**Trypanosoma cruzi TCDM_01468 (pyridoxal kinase)**

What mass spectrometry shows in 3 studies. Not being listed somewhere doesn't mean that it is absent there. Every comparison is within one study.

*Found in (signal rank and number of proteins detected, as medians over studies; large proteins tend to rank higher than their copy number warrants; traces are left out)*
• cultured cells  rank 280 of 3200 (3 studies, 230 to 390)

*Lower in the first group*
• metacyclic trypomastigotes vs epimastigotes — Trypanosoma cruzi Sylvio X10 metacyclic trypomastigotes purified from culture vs Trypanosoma cruzi Sylvio X10 epimastigotes from axenic culture — 1.8-fold (n=4)
• amastigotes vs epimastigotes — Trypanosoma cruzi Sylvio X10 amastigotes purified from infected H9-C2 cardiomyocyte cultures vs Trypanosoma cruzi Sylvio X10 epimastigotes from axenic culture — 6.7-fold (n=4)
• cell-derived trypomastigotes vs epimastigotes — Trypanosoma cruzi Sylvio X10 cell culture-derived trypomastigotes from infected H9-C2 cardiomyocyte cultures vs Trypanosoma cruzi Sylvio X10 epimastigotes from axenic culture — 2.2-fold (n=4)